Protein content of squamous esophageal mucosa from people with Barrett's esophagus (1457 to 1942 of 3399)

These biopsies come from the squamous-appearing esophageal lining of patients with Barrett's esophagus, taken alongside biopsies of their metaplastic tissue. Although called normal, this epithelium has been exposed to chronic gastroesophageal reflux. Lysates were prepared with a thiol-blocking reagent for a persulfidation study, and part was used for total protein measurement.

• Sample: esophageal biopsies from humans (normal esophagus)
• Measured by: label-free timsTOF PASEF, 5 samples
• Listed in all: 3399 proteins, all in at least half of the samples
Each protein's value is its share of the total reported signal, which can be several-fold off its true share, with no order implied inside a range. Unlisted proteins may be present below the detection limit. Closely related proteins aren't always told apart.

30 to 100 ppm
• ABCC3, ATP-binding cassette sub-family C member 3
• ABCF1, ATP-binding cassette sub-family F member 1
• ACADSB, Short/branched chain specific acyl-CoA dehydrogenase, mitochondrial
• ACBD3, Golgi resident protein GCP60
• ACLY, ATP-citrate synthase
• ACOT9, Acyl-coenzyme A thioesterase 9, mitochondrial
• ADNP, Activity-dependent neuroprotector homeobox protein
• ADSS2, Adenylosuccinate synthetase isozyme 2
• AGR3, Anterior gradient protein 3
• AGT, Angiotensinogen
• ALAD, Delta-aminolevulinic acid dehydratase
• ALDH16A1, Aldehyde dehydrogenase family 16 member A1
• ALDH1B1, Aldehyde dehydrogenase X, mitochondrial
• ALOX12, Polyunsaturated fatty acid lipoxygenase ALOX12
• AMBP, Protein AMBP
• ANK1, Ankyrin-1
• ANKRD35, Ankyrin repeat domain-containing protein 35
• ANKS1A, Ankyrin repeat and SAM domain-containing protein 1A
• ANXA6, Annexin A6
• AOC3, Amine oxidase [copper-containing] 3
• AP1B1, AP-1 complex subunit beta-1
• APCS, Serum amyloid P-component
• APEX1, DNA repair nuclease/redox regulator APEX1
• API5, Apoptosis inhibitor 5
• APMAP, Adipocyte plasma membrane-associated protein
• APOE, Apolipoprotein E
• APOL1, Apolipoprotein L1
• APOL2, Apolipoprotein L2
• ARF3, ADP-ribosylation factor 3
• ARFGAP1, ADP-ribosylation factor GTPase-activating protein 1
• ARFGAP2, ADP-ribosylation factor GTPase-activating protein 2
• ARFIP1, Arfaptin-1
• ARHGAP12, Rho GTPase-activating protein 12
• ARL1, ADP-ribosylation factor-like protein 1
• ARPC1A, Actin-related protein 2/3 complex subunit 1A
• ASAH1, Acid ceramidase
• ASPSCR1, Tether containing UBX domain for GLUT4
• ATG3, Ubiquitin-like-conjugating enzyme ATG3
• ATL3, Atlastin-3
• ATP2B4, Plasma membrane calcium-transporting ATPase 4
• ATP5PB, ATP synthase peripheral stalk subunit b, mitochondrial
• ATP6V1H, V-type proton ATPase subunit H
• ATXN2L, Ataxin-2-like protein
• AUH, Methylglutaconyl-CoA hydratase, mitochondrial
• BACC1, BPTF-associated chromatin complex component 1
• BANF1, Barrier-to-autointegration factor
• BDH1, D-beta-hydroxybutyrate dehydrogenase, mitochondrial
• BICD2, Protein bicaudal D homolog 2
• BLVRA, Biliverdin reductase A
• BNIP1, Vesicle transport protein SEC20
• C1S, Complement C1s subcomponent
• C4B, Complement C4-B
• C7, Complement component C7
• CA9, Carbonic anhydrase 9
• CALU, Calumenin
• CAMK2D, Calcium/calmodulin-dependent protein kinase type II subunit delta
• CARS1, Cysteine--tRNA ligase, cytoplasmic
• CASK, Peripheral plasma membrane protein CASK
• CBR3, Carbonyl reductase [NADPH] 3
• CBX1, Chromobox protein homolog 1
• CDC5L, Cell division cycle 5-like protein
• CDH17, Cadherin-17
• CDK1, Cyclin-dependent kinase 1
• CDK5RAP3, CDK5 regulatory subunit-associated protein 3
• CDKN2AIP, CDKN2A-interacting protein
• CFH, Complement factor H
• CFL2, Cofilin-2
• CHDH, Choline dehydrogenase, mitochondrial
• CHMP1A, Charged multivesicular body protein 1a
• CHMP3, Charged multivesicular body protein 3
• CHMP5, Charged multivesicular body protein 5
• CHP1, Calcineurin B homologous protein 1
• CIAPIN1, Anamorsin
• CIB1, Calcium and integrin-binding protein 1
• CKM, Creatine kinase M-type
• CLC, Galectin-10
• CLIC4, Chloride intracellular channel protein 4
• CLIC6, Chloride intracellular channel protein 6
• CLYBL, Citramalyl-CoA lyase, mitochondrial
• CMA1, Chymase
• CNOT1, CCR4-NOT transcription complex subunit 1
• CNP, 2',3'-cyclic-nucleotide 3'-phosphodiesterase
• COA3, Cytochrome c oxidase assembly factor 3 homolog, mitochondrial
• COASY, Bifunctional coenzyme A synthase
• COBLL1, Cordon-bleu protein-like 1
• COL14A1, Collagen alpha-1(XIV) chain
• COL18A1, Collagen alpha-1(XVIII) chain
• COL4A2, Collagen alpha-2(IV) chain
• COL6A5, Collagen alpha-5(VI) chain
• COPE, Coatomer subunit epsilon
• COPS4, COP9 signalosome complex subunit 4
• COPS7A, COP9 signalosome complex subunit 7a
• COPS8, COP9 signalosome complex subunit 8
• COPZ1, Coatomer subunit zeta-1
• CPPED1, Serine/threonine-protein phosphatase CPPED1
• CPSF6, Cleavage and polyadenylation specificity factor subunit 6
• CPT1A, Carnitine O-palmitoyltransferase 1, liver isoform
• CRAT, Carnitine O-acetyltransferase
• CRK, Adapter molecule crk
• CRYBG2, Beta/gamma crystallin domain-containing protein 2
• CSNK1A1, Casein kinase I isoform alpha
• CSNK2A1, Casein kinase II subunit alpha
• CSTF2, Cleavage stimulation factor subunit 2
• CTSG, Cathepsin G
• CYC1, Cytochrome c1, heme protein, mitochondrial
• CZIB, CXXC motif containing zinc binding protein
• DAD1, Dolichyl-diphosphooligosaccharide--protein glycosyltransferase subunit DAD1
• DBT, Lipoamide acyltransferase component of branched-chain alpha-keto acid dehydrogenase complex, mitochondrial
• DCXR, L-xylulose reductase
• DDX19A, ATP-dependent RNA helicase DDX19A
• DDX21, Nucleolar RNA helicase 2
• DDX46, Probable ATP-dependent RNA helicase DDX46
• DEPTOR, DEP domain-containing mTOR-interacting protein
• DFFA, DNA fragmentation factor subunit alpha
• DGKA, Diacylglycerol kinase alpha
• DGLUCY, D-glutamate cyclase, mitochondrial
• DHFR, Dihydrofolate reductase
• DHX29, ATP-dependent RNA helicase DHX29
• DIABLO, Diablo IAP-binding mitochondrial protein
• DKC1, H/ACA ribonucleoprotein complex subunit DKC1
• DNM1L, Dynamin-1-like protein
• DSG2, Desmoglein-2
• DST, Dystonin
• DUOX1, Dual oxidase 1
• DYNC1LI1, Cytoplasmic dynein 1 light intermediate chain 1
• ECI2, Enoyl-CoA delta isomerase 2
• EHD3, EH domain-containing protein 3
• EHD4, EH domain-containing protein 4
• EIF2AK2, Interferon-induced, double-stranded RNA-activated protein kinase
• EIF2B5, Translation initiation factor eIF2B subunit epsilon
• EIF2S3, Eukaryotic translation initiation factor 2 subunit 3
• EIF3J, Eukaryotic translation initiation factor 3 subunit J
• EIF4A2, Eukaryotic initiation factor 4A-II
• EIF5B, Eukaryotic translation initiation factor 5B
• ELAPOR1, Endosome/lysosome-associated apoptosis and autophagy regulator 1
• ELOB, Elongin-B
• EMC2, ER membrane protein complex subunit 2
• EMC7, Endoplasmic reticulum membrane protein complex subunit 7
• EMILIN1, EMILIN-1
• ENDOD1, Endonuclease domain-containing 1 protein
• ENY2, Transcription and mRNA export factor ENY2
• EPB41, Protein 4.1
• EPB41L2, Band 4.1-like protein 2
• EPHX1, Epoxide hydrolase 1
• EPHX2, Bifunctional epoxide hydrolase 2
• EPN1, Epsin-1
• EPS15L1, Epidermal growth factor receptor substrate 15-like 1
• EPS8, Epidermal growth factor receptor kinase substrate 8
• ERH, Enhancer of rudimentary homolog
• ESYT1, Extended synaptotagmin-1
• EXOC4, Exocyst complex component 4
• EXOC8, Exocyst complex component 8
• F11R, Junctional adhesion molecule A
• F13A1, Coagulation factor XIII A chain
• FABP1, Fatty acid-binding protein, liver
• FAM120A, Constitutive coactivator of PPAR-gamma-like protein 1
• FAM3C, Protein FAM3C
• FAM3D, Protein FAM3D
• FAT2, Protocadherin Fat 2
• FBLN5, Fibulin-5
• FBP1, Fructose-1,6-bisphosphatase 1
• FDPS, Farnesyl pyrophosphate synthase
• FER1L6, Fer-1-like protein 6
• FERMT3, Fermitin family homolog 3
• FIS1, Mitochondrial fission 1 protein
• FKBP8, Peptidyl-prolyl cis-trans isomerase FKBP8
• FLG, Filaggrin
• FSCN1, Fascin
• FTH1, Ferritin heavy chain
• FUBP3, Far upstream element-binding protein 3
• FXR1, RNA-binding protein FXR1
• G3BP2, Ras GTPase-activating protein-binding protein 2
• GATD3, Glutamine amidotransferase-like class 1 domain-containing protein 3, mitochondrial
• GBP1, Guanylate-binding protein 1
• GBP7, Guanylate-binding protein 7
• GCLC, Glutamate--cysteine ligase catalytic subunit
• GDI1, Rab GDP dissociation inhibitor alpha
• GKN2, Gastrokine-2
• GLO1, Lactoylglutathione lyase
• GLTP, Glycolipid transfer protein
• GLUL, Glutamine synthetase
• GMFB, Glia maturation factor beta
• GMPPA, Mannose-1-phosphate guanylyltransferase regulatory subunit alpha
• GNAS, Guanine nucleotide-binding protein G(s) subunit alpha isoforms XLas
• GNB1, Guanine nucleotide-binding protein G(I)/G(S)/G(T) subunit beta-1
• GNG2, Guanine nucleotide-binding protein G(I)/G(S)/G(O) subunit gamma-2
• GNPDA1, Glucosamine-6-phosphate deaminase 1
• GNPNAT1, Glucosamine 6-phosphate N-acetyltransferase
• GNS, N-acetylglucosamine-6-sulfatase
• GOLGA2, Golgin subfamily A member 2
• GOLPH3L, Golgi phosphoprotein 3-like
• GPC1, Glypican-1
• GPX1, Glutathione peroxidase 1
• GSTM3, Glutathione S-transferase Mu 3
• GUK1, Guanylate kinase
• GUSB, Beta-glucuronidase
• HAPLN1, Hyaluronan and proteoglycan link protein 1
• HCFC1, Host cell factor 1
• HDGFL2, Hepatoma-derived growth factor-related protein 2
• HMOX1, Heme oxygenase 1
• HMOX2, Heme oxygenase 2
• HNRNPDL, Heterogeneous nuclear ribonucleoprotein D-like
• HNRNPUL1, Heterogeneous nuclear ribonucleoprotein U-like protein 1
• HNRNPUL2, Heterogeneous nuclear ribonucleoprotein U-like protein 2
• HSD17B2, 17-beta-hydroxysteroid dehydrogenase type 2
• HSPB8, Heat shock protein beta-8
• IARS1, Isoleucine--tRNA ligase, cytoplasmic
• IBA57, Iron-sulfur cluster assembly factor IBA57, mitochondrial
• ICAM1, Intercellular adhesion molecule 1
• IDE, Insulin-degrading enzyme
• IDH3A, Isocitrate dehydrogenase [NAD] subunit alpha, mitochondrial
• IMPA1, Inositol monophosphatase 1
• IST1, IST1 homolog
• ITGB4, Integrin beta-4
• ITPR1, Inositol 1,4,5-trisphosphate-gated calcium channel ITPR1
• ITSN2, Intersectin-2
• IVL, Involucrin
• KANK2, KN motif and ankyrin repeat domain-containing protein 2
• KIAA1217, Sickle tail protein homolog
• KIF24, Kinesin-like protein KIF24
• KLC4, Kinesin light chain 4
• KLK10, Kallikrein-10
• KRT80, Keratin, type II cytoskeletal 80
• LAMA5, Laminin subunit alpha-5
• LAMTOR1, Ragulator complex protein LAMTOR1
• LAMTOR3, Ragulator complex protein LAMTOR3
• LANCL1, Glutathione S-transferase LANCL1
• LARP1, La-related protein 1
• LARP7, La-related protein 7
• LBR, Delta(14)-sterol reductase LBR
• LEMD3, Inner nuclear membrane protein Man1
• LEO1, RNA polymerase-associated protein LEO1
• LGALS1, Galectin-1
• LGMN, Legumain
• LMAN1, Protein ERGIC-53
• LMAN2, Vesicular integral-membrane protein VIP36
• LMCD1, LIM and cysteine-rich domains protein 1
• LNPK, Endoplasmic reticulum junction formation protein lunapark
• LRG1, Leucine-rich alpha-2-glycoprotein
• LSM14A, Protein LSM14 homolog A
• LTF, Lactotransferrin
• LUZP1, Leucine zipper protein 1
• LZIC, Protein LZIC
• MACROH2A2, Core histone macro-H2A.2
• MAP2K1, Dual specificity mitogen-activated protein kinase kinase 1
• MAP2K2, Dual specificity mitogen-activated protein kinase kinase 2
• MAPRE2, Microtubule-associated protein RP/EB family member 2
• MARK2, Serine/threonine-protein kinase MARK2
• MARS1, Methionine--tRNA ligase, cytoplasmic
• MAT2B, Methionine adenosyltransferase 2 subunit beta
• MCCC1, Methylcrotonoyl-CoA carboxylase subunit alpha, mitochondrial
• MCCC2, Methylcrotonoyl-CoA carboxylase beta chain, mitochondrial
• MCM3, DNA replication licensing factor MCM3
• MESD, LRP chaperone MESD
• MFAP4, Microfibril-associated glycoprotein 4
• MICAL1, [F-actin]-monooxygenase MICAL1
• MINK1, Misshapen-like kinase 1
• MLEC, Malectin
• MMUT, Methylmalonyl-CoA mutase, mitochondrial
• MPP7, MAGUK p55 subfamily member 7
• MRPL11, Large ribosomal subunit protein uL11m
• MRPL16, Large ribosomal subunit protein uL16m
• MRPL40, Large ribosomal subunit protein mL40
• MRPS22, Small ribosomal subunit protein mS22
• MRPS7, Small ribosomal subunit protein uS7m
• MRRF, Ribosome-recycling factor, mitochondrial
• MTAP, S-methyl-5'-thioadenosine phosphorylase
• MUC5B, Mucin-5B
• MUC6, Mucin-6
• MXRA5, Matrix-remodeling-associated protein 5
• MYH13, Myosin-13
• MYO15B, Unconventional myosin-XVB
• MYO18A, Unconventional myosin-XVIIIa
• MYO1A, Unconventional myosin-Ia
• MYO1D, Unconventional myosin-Id
• MZB1, Marginal zone B- and B1-cell-specific protein
• NCKAP1, Nck-associated protein 1
• NCLN, BOS complex subunit NCLN
• NCSTN, Nicastrin
• NDUFA6, NADH dehydrogenase [ubiquinone] 1 alpha subcomplex subunit 6
• NDUFA9, NADH dehydrogenase [ubiquinone] 1 alpha subcomplex subunit 9, mitochondrial
• NDUFB4, NADH dehydrogenase [ubiquinone] 1 beta subcomplex subunit 4
• NDUFS2, NADH dehydrogenase [ubiquinone] iron-sulfur protein 2, mitochondrial
• NDUFS5, NADH dehydrogenase [ubiquinone] iron-sulfur protein 5
• NDUFS7, NADH dehydrogenase [ubiquinone] iron-sulfur protein 7, mitochondrial
• NDUFS8, NADH dehydrogenase [ubiquinone] iron-sulfur protein 8, mitochondrial
• NDUFV1, NADH dehydrogenase [ubiquinone] flavoprotein 1, mitochondrial
• NEBL, Nebulette
• NEK9, Serine/threonine-protein kinase Nek9
• NIPSNAP3A, Protein NipSnap homolog 3A
• NIT2, Omega-amidase NIT2
• NOLC1, Nucleolar and coiled-body phosphoprotein 1
• NOP16, Nucleolar protein 16
• NSDHL, Sterol-4-alpha-carboxylate 3-dehydrogenase, decarboxylating
• NUDT21, Cleavage and polyadenylation specificity factor subunit 5
• NUDT5, ADP-sugar pyrophosphatase
• NUP35, Nucleoporin NUP35
• NUP93, Nuclear pore complex protein Nup93
• NUP98, Nuclear pore complex protein Nup98-Nup96
• OAT, Ornithine aminotransferase, mitochondrial
• OCIAD1, OCIA domain-containing protein 1
• OPA1, Dynamin-like GTPase OPA1, mitochondrial
• OSBPL8, Oxysterol-binding protein-related protein 8
• OXR1, Oxidation resistance protein 1
• OXSR1, Serine/threonine-protein kinase OSR1
• PABPC4, Polyadenylate-binding protein 4
• PACSIN2, Protein kinase C and casein kinase substrate in neurons protein 2
• PACSIN3, Protein kinase C and casein kinase substrate in neurons protein 3
• PAFAH1B3, Platelet-activating factor acetylhydrolase IB subunit alpha1
• PAK2, Serine/threonine-protein kinase PAK 2
• PALMD, Palmdelphin
• PARP4, Protein mono-ADP-ribosyltransferase PARP4
• PBXIP1, Pre-B-cell leukemia transcription factor-interacting protein 1
• PCCA, Propionyl-CoA carboxylase alpha chain, mitochondrial
• PCK2, Phosphoenolpyruvate carboxykinase [GTP], mitochondrial
• PDCD10, Programmed cell death protein 10
• PDCD11, Protein RRP5 homolog
• PDE4DIP, Myomegalin
• PDIA2, Protein disulfide-isomerase A2
• PFDN1, Prefoldin subunit 1
• PFDN5, Prefoldin subunit 5
• PFDN6, Prefoldin subunit 6
• PFN2, Profilin-2
• PGC, Gastricsin
• PGM3, Phosphoacetylglucosamine mutase
• PGRMC1, Membrane-associated progesterone receptor component 1
• PIN4, Peptidyl-prolyl cis-trans isomerase NIMA-interacting 4
• PIR, Pirin
• PLG, Plasminogen
• PMPCB, Mitochondrial-processing peptidase subunit beta
• PNPT1, Polyribonucleotide nucleotidyltransferase 1, mitochondrial
• POR, NADPH--cytochrome P450 reductase
• PPA2, Inorganic pyrophosphatase 2, mitochondrial
• PPFIBP1, Liprin-beta-1
• PPID, Peptidyl-prolyl cis-trans isomerase D
• PPIF, Peptidyl-prolyl cis-trans isomerase F, mitochondrial
• PPME1, Protein phosphatase methylesterase 1
• PPP1CA, Serine/threonine-protein phosphatase PP1-alpha catalytic subunit
• PPP1R14B, Protein phosphatase 1 regulatory subunit 14B
• PPP2CB, Serine/threonine-protein phosphatase 2A catalytic subunit beta isoform
• PPP2R2A, Serine/threonine-protein phosphatase 2A 55 kDa regulatory subunit B alpha isoform
• PPP2R5A, Serine/threonine-protein phosphatase 2A 56 kDa regulatory subunit alpha isoform
• PPP4R1, Serine/threonine-protein phosphatase 4 regulatory subunit 1
• PRDX4, Peroxiredoxin-4
• PRKAR1A, cAMP-dependent protein kinase type I-alpha regulatory subunit
• PROM2, Prominin-2
• PRPF19, Pre-mRNA-processing factor 19
• PRR14L, Protein PRR14L
• PRRC1, Protein PRRC1
• PRRC2C, Protein PRRC2C
• PRSS27, Serine protease 27
• PSAT1, Phosphoserine aminotransferase
• PSMB5, Proteasome subunit beta type-5
• PSMB7, Proteasome subunit beta type-7
• PSMD1, 26S proteasome non-ATPase regulatory subunit 1
• PSMD12, 26S proteasome non-ATPase regulatory subunit 12
• PSMD9, 26S proteasome non-ATPase regulatory subunit 9
• PTGFRN, Prostaglandin F2 receptor negative regulator
• PTK7, Inactive tyrosine-protein kinase 7
• PTPRF, Receptor-type tyrosine-protein phosphatase F
• QDPR, Dihydropteridine reductase
• QKI, KH domain-containing RNA-binding protein QKI
• QNG1, Queuosine 5'-phosphate N-glycosylase/hydrolase
• RAB13, Ras-related protein Rab-13
• RAD50, DNA repair protein RAD50
• RBM47, RNA-binding protein 47
• RCC1, Regulator of chromosome condensation
• RCC2, Protein RCC2
• RHCG, Ammonium transporter Rh type C
• RHOG, Rho-related GTP-binding protein RhoG
• RNPS1, RNA-binding protein with serine-rich domain 1
• ROCK1, Rho-associated protein kinase 1
• RPA1, Replication protein A 70 kDa DNA-binding subunit
• RPL18A, Large ribosomal subunit protein eL20
• RPRD1B, Regulation of nuclear pre-mRNA domain-containing protein 1B
• RSL1D1, Ribosomal L1 domain-containing protein 1
• S100A7, Protein S100-A7
• SAA4, Serum amyloid A-4 protein
• SAE1, SUMO-activating enzyme subunit 1
• SAFB, Scaffold attachment factor B1
• SAMD9, Sterile alpha motif domain-containing protein 9
• SAMHD1, Deoxynucleoside triphosphate triphosphohydrolase SAMHD1
• SAR1A, Small COPII coat GTPase SAR1A
• SDC1, Syndecan-1
• SEC16A, Protein transport protein Sec16A
• SEC23A, Protein transport protein Sec23A
• SEC61B, Protein transport protein Sec61 subunit beta
• SELENBP1, Methanethiol oxidase
• SEPTIN11, Septin-11
• SET, Protein SET
• SF3A3, Splicing factor 3A subunit 3
• SF3B4, Splicing factor 3B subunit 4
• SFXN1, Sideroflexin-1
• SGPL1, Sphingosine-1-phosphate lyase 1
• SH3GLB2, Endophilin-B2
• SHMT1, Serine hydroxymethyltransferase, cytosolic
• SHROOM2, Protein Shroom2
• SLC25A24, Mitochondrial adenyl nucleotide antiporter SLC25A24
• SLC2A1, Solute carrier family 2, facilitated glucose transporter member 1
• SLMAP, Sarcolemmal membrane-associated protein
• SMARCA5, SWI/SNF-related matrix-associated actin-dependent regulator of chromatin subfamily A member 5
• SMARCC2, SWI/SNF complex subunit SMARCC2
• SMARCE1, SWI/SNF-related matrix-associated actin-dependent regulator of chromatin subfamily E member 1
• SNAP23, Synaptosomal-associated protein 23
• SNAPIN, SNARE-associated protein Snapin
• SNCA, Alpha-synuclein
• SNRNP70, U1 small nuclear ribonucleoprotein 70 kDa
• SNRPA1, U2 small nuclear ribonucleoprotein A'
• SNTB2, Beta-2-syntrophin
• SNU13, NHP2-like protein 1
• SNX6, Sorting nexin-6
• SON, Protein SON
• SOWAHC, Ankyrin repeat domain-containing protein SOWAHC
• SPATS2L, SPATS2-like protein
• SPTLC1, Serine palmitoyltransferase 1
• SQSTM1, Sequestosome-1
• SRP72, Signal recognition particle subunit SRP72
• SRPRB, Signal recognition particle receptor subunit beta
• SRRM1, Serine/arginine repetitive matrix protein 1
• SRSF10, Serine/arginine-rich splicing factor 10
• SRSF9, Serine/arginine-rich splicing factor 9
• SSH3, Protein phosphatase Slingshot homolog 3
• SSRP1, FACT complex subunit SSRP1
• STAT1, Signal transducer and activator of transcription 1-alpha/beta
• STAT3, Signal transducer and activator of transcription 3
• STIM1, Stromal interaction molecule 1
• STMN1, Stathmin
• STOM, Stomatin
• STRN, Striatin
• STUB1, E3 ubiquitin-protein ligase CHIP
• STX12, Syntaxin-12
• SULT1C2, Sulfotransferase 1C2
• SUMF2, Inactive C-alpha-formylglycine-generating enzyme 2
• SUN2, SUN domain-containing protein 2
• SVIL, Supervillin
• SYNE2, Nesprin-2
• TACC1, Transforming acidic coiled-coil-containing protein 1
• TAGLN, Transgelin
• TAPBP, Tapasin
• TBC1D2, TBC1 domain family member 2A
• TBCB, Tubulin-folding cofactor B
• TBL2, Transducin beta-like protein 2
• TCEA1, Transcription elongation factor A protein 1
• TECR, Very-long-chain enoyl-CoA reductase
• TFAM, Transcription factor A, mitochondrial
• TFG, Protein TFG
• TFIP11, Tuftelin-interacting protein 11
• TFRC, Transferrin receptor protein 1
• TIMM50, Mitochondrial import inner membrane translocase subunit TIM50
• TJP3, Tight junction protein ZO-3
• TMPRSS11D, Transmembrane protease serine 11D
• TOM1L1, TOM1-like protein 1
• TOMM34, Mitochondrial import receptor subunit TOM34
• TOMM40, Mitochondrial import receptor subunit TOM40 homolog
• TOP2B, DNA topoisomerase 2-beta
• TOR1AIP1, Torsin-1A-interacting protein 1
• TPP2, Tripeptidyl-peptidase 2
• TPPP3, Tubulin polymerization-promoting protein family member 3
• TPRN, Taperin
• TRA2A, Transformer-2 protein homolog alpha
• TRANK1, TPR and ankyrin repeat-containing protein 1
• TRIOBP, TRIO and F-actin-binding protein
• TRIP11, Thyroid receptor-interacting protein 11
• TSG101, Tumor susceptibility gene 101 protein
• TTC9, Tetratricopeptide repeat protein 9A
• TXLNA, Alpha-taxilin
• TXNRD1, Thioredoxin reductase 1, cytoplasmic
• UBAP2, Ubiquitin-associated protein 2
• UBE2D3, Ubiquitin-conjugating enzyme E2 D3
• UBTF, Nucleolar transcription factor 1
• UBXN6, UBX domain-containing protein 6
• UCHL5, Ubiquitin carboxyl-terminal hydrolase isozyme L5
• UMPS, Uridine 5'-monophosphate synthase
• UNC45A, Protein unc-45 homolog A
• VAPB, Vesicle-associated membrane protein-associated protein B/C
• VIL1, Villin-1
• VPS28, Vacuolar protein sorting-associated protein 28 homolog
• VPS4A, Vacuolar protein sorting-associated protein 4A
• VPS52, Vacuolar protein sorting-associated protein 52 homolog
• VSNL1, Visinin-like protein 1
• VWF, von Willebrand factor
• WBP2, WW domain-binding protein 2
• WIPF2, WAS/WASL-interacting protein family member 2
• YME1L1, ATP-dependent zinc metalloprotease YME1L1
• ZC3H15, Zinc finger CCCH domain-containing protein 15
• ZC3HAV1, Zinc finger CCCH-type antiviral protein 1